Cell division cycle 123 (CDC123), Canis lupus [J9P9A8]

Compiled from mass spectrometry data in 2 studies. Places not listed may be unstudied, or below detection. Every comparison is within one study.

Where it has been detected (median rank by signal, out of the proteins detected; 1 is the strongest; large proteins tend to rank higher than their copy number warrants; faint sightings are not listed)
• endothelial colony-forming cells	rank 2100 of 7200 (1 study)

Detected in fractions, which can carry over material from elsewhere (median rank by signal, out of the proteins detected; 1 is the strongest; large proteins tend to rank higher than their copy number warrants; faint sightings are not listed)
• ileum, mucus	rank 290 of 3100 (1 study)
• duodenum, mucus	rank 350 of 3300 (1 study)
• jejunum, mucus	rank 360 of 3500 (1 study)
• cecum, mucus	rank 400 of 2700 (1 study)
• proximal colon, mucus	rank 520 of 3200 (1 study)
• distal colon, mucus	rank 770 of 3600 (1 study)